# MSRB3 Peptide methionine sulfoxide reductase B3, chloroplastic in Oryza sativa [Q6AUK5]

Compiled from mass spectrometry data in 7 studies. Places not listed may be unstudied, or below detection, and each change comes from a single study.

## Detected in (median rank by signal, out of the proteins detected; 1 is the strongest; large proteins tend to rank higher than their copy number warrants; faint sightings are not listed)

• leaf (Oryza sativa with Magnaporthe oryzae)	#400 of 2300 (1 study)
• leaf	#490 of 2900 (5 studies, 220 to 4200)
• seedling	#950 of 4200 (1 study)
• shoot	#2000 of 4300 (1 study)
• shoot (Oryza sativa with Rhizoctonia solani)	#2000 of 4300 (1 study)